Drosophila melanogaster Fas1 – Fasciclin-1

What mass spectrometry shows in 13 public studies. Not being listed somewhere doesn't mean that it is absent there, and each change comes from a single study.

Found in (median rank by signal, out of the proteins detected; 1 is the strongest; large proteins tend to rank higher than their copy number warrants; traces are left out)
head: rank 38 of 5300 (3 studies, 36 to 150)
whole body: rank 520 of 3100 (3 studies, 460 to 550)
prepupa: rank 920 of 6900 (1 study)
flight muscle: rank 630 of 2200 (1 study)
larva: rank 1300 of 5100 (2 studies, 840 to 1800)
embryo: rank 740 of 1600 (1 study)
male accessory gland: rank 810 of 1500 (1 study)
S2R+ cells: rank 1400 of 4200 (1 study)
testis: rank 1800 of 5700 (1 study)

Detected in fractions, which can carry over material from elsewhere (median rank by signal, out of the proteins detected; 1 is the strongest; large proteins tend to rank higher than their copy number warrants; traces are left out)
brain, mitochondria: rank 450 of 2000 (1 study)